# Khdrbs1 – KH domain-containing, RNA-binding, signal transduction-associated protein 1, Rattus norvegicus [Q91V33]

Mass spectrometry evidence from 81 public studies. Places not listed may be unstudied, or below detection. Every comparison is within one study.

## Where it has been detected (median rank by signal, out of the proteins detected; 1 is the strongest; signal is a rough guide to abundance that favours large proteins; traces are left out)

  INS-1E cells [#380 of 6300 (2 studies, 370 to 380)]
  thymus [#330 of 3800 (1 study)]
  NR8383 cells [#480 of 6000 (1 study)]
  spleen [#340 of 2600 (1 study)]
  atrial cardiomyocytes [#450 of 4400 (1 study)]
  INS-1 cells [#490 of 5000 (1 study)]
  heart primordium [#660 of 7200 (1 study)]
  INS-1 832/13 cells [#440 of 3200 (1 study)]
  bone marrow mesenchymal stromal cells [#700 of 7300 (1 study)]
  primitive heart tube [#720 of 7100 (1 study)]
  testis [#480 of 3000 (4 studies, 300 to 800)]
  cerebellum molecular layer [#670 of 5100 (1 study)]
  glomerulus [#760 of 6200 (1 study)]
  lung [#810 of 5100 (3 studies, 540 to 1300)]
  kidney tubules [#890 of 5900 (1 study)]
  submandibular gland [#800 of 4700 (1 study)]
  PC12 cells [#720 of 3600 (3 studies, 620 to 1900)]
  ovary [#620 of 2400 (1 study)]
  cerebellar white matter [#890 of 4900 (1 study)]
  cardiomyocytes [#780 of 3500 (4 studies, 640 to 1600)]
  astrocytes [#820 of 3700 (1 study)]
  oligodendrocyte precursor cells [#840 of 3400 (1 study)]
  C6 cells [#440 of 770 (1 study)]
  cortical neurons [#940 of 3300 (2 studies, 530 to 1400)]
  RCS cells [#960 of 3400 (1 study)]
  cultured neuronal cells [#1400 of 6300 (1 study)]
  visual cortex [#800 of 1900 (1 study)]
  kidney [#1200 of 4000 (6 studies, 640 to 1400)]
  skeletal muscle [#950 of 2600 (2 studies, 680 to 1200)]
  brain [#1100 of 3300 (8 studies, middle half 660 to 1600)]
  heart ventricle [#900 of 2100 (1 study)]
  right ventricle [#1400 of 5300 (1 study)]
  cardiomyocyte-neuron co-culture [#1000 of 2500 (1 study)]
  spinal cord [#1700 of 6200 (3 studies, 1500 to 2800)]
  right atrium [#1600 of 5700 (1 study)]
  frontal cortex [#1700 of 5800 (2 studies, 1400 to 1900)]
  left atrium [#1700 of 5600 (1 study)]
  medial prefrontal cortex [#1500 of 4500 (1 study)]
  neurointermediate lobe of pituitary [#2000 of 7400 (2 studies, 1700 to 2300)]
  left ventricle [#1800 of 5400 (1 study)]
  liver [#1400 of 3300 (8 studies, middle half 1200 to 1500)]
  lateral septum [#1500 of 3800 (1 study)]
  heart left ventricle [#1400 of 3300 (3 studies, 1300 to 1500)]
  medial amygdala [#1700 of 4500 (1 study)]
  heart [#1700 of 4300 (8 studies, middle half 1400 to 2000)]
  trigeminal ganglion [#1900 of 4800 (1 study)]
  hippocampus [#1800 of 4200 (8 studies, middle half 1000 to 2100)]
  colon [#1200 of 1800 (1 study)]
  nucleus accumbens [#2200 of 5900 (2 studies, 1700 to 2700)]
  neocortex [#1600 of 3300 (1 study)]
  spermatids [#1900 of 4200 (1 study)]
  spermatocytes [#2000 of 4300 (1 study)]
  Sertoli cells [#2100 of 4400 (1 study)]

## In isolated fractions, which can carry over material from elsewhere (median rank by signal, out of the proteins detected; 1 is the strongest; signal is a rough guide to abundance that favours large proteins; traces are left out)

  forebrain, nucleus [#29 of 850 (1 study)]
  INS-1E cells, membranes [#180 of 9300 (1 study)]
  INS-1E cells, nucleus [#210 of 9300 (1 study)]
  spermatids, manchette [#180 of 1700 (1 study)]
  cultured neuronal cells, culture medium [#530 of 2900 (1 study)]
  L6 myoblasts, membranes [#1600 of 6200 (1 study)]

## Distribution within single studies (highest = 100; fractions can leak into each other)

  testis 100, spleen 86, brain 58, kidney 53, down to skeletal muscle 36
  testis 100, lung 47, kidney 36, skeletal muscle 27
  fractions of INS-1E cells: nucleus 100, membranes 68, whole 32, cytoplasm 2

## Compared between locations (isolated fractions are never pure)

  outer fraction vs inner fraction, in decellularized extracellular matrix from adult Sprague-Dawley rat adrenal cortex: 1.8× lower (n=6)
  brain vs liver, in Rattus norvegicus: quantified only in brain (n=3)
  cardiac fibroblasts vs cardiomyocytes, in Rattus norvegicus: 2.1× lower (n=3)
  cytoplasm vs total lysate, in Rattus norvegicus INS-1E cells: 19× lower (n=3)
  membrane fraction vs total lysate, in Rattus norvegicus INS-1E cells: 1.7× higher (n=3)
  nucleus vs total lysate, in Rattus norvegicus INS-1E cells: 3× higher (n=3)
  kidney vs liver, in Rattus norvegicus: quantified only in kidney (n=3)
  testis vs liver, both fresh frozen, in Rattus norvegicus: 3.8× higher (n=4)
  testis vs kidney, in Rattus norvegicus: 2.8× higher (n=4)

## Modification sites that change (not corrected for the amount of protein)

  S58 phosphorylation (Q91V33): thapsigargin vs untreated, in differentiated rat L6 myotubes: quantified only in thapsigargin (n=4)